Cortical proteome of Cntnap2 knockout mice treated with 7-nitroindazole versus untreated knockouts

Cntnap2 encodes Caspr2, a neuronal adhesion protein that organizes potassium channels along axons, and its loss in mice is used to model autism spectrum disorder. Male Cntnap2 knockout mice were treated with 7-nitroindazole, a selective inhibitor of neuronal nitric oxide synthase. Their cerebral cortex was compared with that of untreated knockouts.

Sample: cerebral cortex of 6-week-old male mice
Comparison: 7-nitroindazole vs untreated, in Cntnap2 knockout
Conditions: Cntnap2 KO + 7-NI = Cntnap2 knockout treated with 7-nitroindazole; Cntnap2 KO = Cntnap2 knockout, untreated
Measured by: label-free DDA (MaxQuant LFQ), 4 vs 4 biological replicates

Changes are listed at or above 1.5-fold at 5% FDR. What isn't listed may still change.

Of 4522 proteins tested, 10 were higher and 13 lower in “Cntnap2 KO + 7-NI” than in “Cntnap2 KO”.

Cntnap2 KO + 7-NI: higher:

| symbol | protein name | fold | same direction in |
| --- | --- | --- | --- |
| Tinagl1 | Tubulointerstitial nephritis antigen-like | 2.1-fold | 4/4 |
| Slc24a3 | Sodium/potassium/calcium exchanger 3 | 2-fold | 4/4 |
| Acan | Aggrecan core protein | 1.9-fold | 4/4 |
| Strada | STE20-related kinase adapter protein alpha | 1.8-fold | 4/4 |
| Shisa4 | Protein shisa-4 | 1.7-fold | 4/4 |
| Gstm2/Gstm4 | Glutathione S-transferase Mu 2 | 1.6-fold | 4/4 |
| Anxa2 | Annexin A2 | 1.6-fold | 4/4 |
| S100a10 | Protein S100-A10 | 1.5-fold | 4/4 |
| Mlf2 | Myeloid leukemia factor 2 | 1.5-fold | 4/4 |

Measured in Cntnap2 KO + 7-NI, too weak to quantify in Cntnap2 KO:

| gene name | description | replicates detected |
| --- | --- | --- |
| Tomm7 | Mitochondrial import receptor subunit TOM7 homolog | 4/4 |

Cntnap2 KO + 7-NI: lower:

| gene | protein name | fold | same direction in |
| --- | --- | --- | --- |
| Marcksl1 | MARCKS-related protein | 2.5-fold | 4/4 |
| Tubb2b | Tubulin beta-2B chain | 2.2-fold | 4/4 |
| Fabp7 | Fatty acid-binding protein, brain | 2.2-fold | 4/4 |
| Dpysl3 | Dihydropyrimidinase-related protein 3 | 2.2-fold | 4/4 |
| Cxadr | Coxsackievirus and adenovirus receptor homolog | 2.1-fold | 4/4 |
| Dpysl5 | Dihydropyrimidinase-related protein 5 | 2-fold | 4/4 |
| Cln8 | Protein CLN8 | 1.9-fold | 4/4 |
| Tnc | Tenascin | 1.8-fold | 4/4 |
| Ugt8 | 2-hydroxyacylsphingosine 1-beta-galactosyltransferase | 1.8-fold | 4/4 |
| Lhpp | Phospholysine phosphohistidine inorganic pyrophosphate phosphatase | 1.7-fold | 4/4 |
| Cend1 | Cell cycle exit and neuronal differentiation protein 1 | 1.6-fold | 4/4 |
| Gap43 | Neuromodulin | 1.6-fold | 4/4 |

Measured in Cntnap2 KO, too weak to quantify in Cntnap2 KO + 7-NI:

| symbol | name | replicates detected |
| --- | --- | --- |
| Cic | Protein capicua homolog | 4/4 |

Many proteins lower after treatment are typical of immature or growing neurons and neural progenitors, including Dpysl3, Dpysl5, Tubb2b, Marcksl1, Gap43, Cend1, Fabp7 and tenascin. Off-target effects of 7-nitroindazole cannot be excluded.